Rv1144 – Uncharacterized oxidoreductase Rv1144 in Mycobacterium tuberculosis

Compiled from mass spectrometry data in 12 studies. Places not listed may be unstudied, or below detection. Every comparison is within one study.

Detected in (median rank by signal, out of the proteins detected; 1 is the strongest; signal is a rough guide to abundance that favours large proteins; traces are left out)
- cultured cells  no. 360 of 2000 (11 studies, middle half 220 to 610)

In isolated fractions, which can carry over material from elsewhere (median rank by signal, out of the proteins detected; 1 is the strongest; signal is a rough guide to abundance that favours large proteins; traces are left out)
- cultured cells, culture medium  no. 160 of 780 (1 study)

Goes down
- acid stress pH 4.5 vs pH 6.5 [culture filtrate of Mycobacterium tuberculosis clinical isolate S169 cultures]: 3.1× (n=3)